Scaffold protein ILK (ilk) in Danio rerio [Q6PHD6]

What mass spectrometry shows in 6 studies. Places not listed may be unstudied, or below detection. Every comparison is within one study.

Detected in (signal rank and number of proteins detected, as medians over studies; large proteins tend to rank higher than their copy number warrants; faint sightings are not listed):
- PAC2 cells | rank 640 of 6400 (1 study)
- atrium | rank 920 of 5300 (1 study)
- ventricle | rank 900 of 5000 (1 study)
- heart | rank 720 of 1200 (1 study)
- larval trunk | rank 1600 of 5700 (1 study)
- liver | rank 2000 of 5200 (1 study)
- eye | rank 1900 of 2700 (1 study)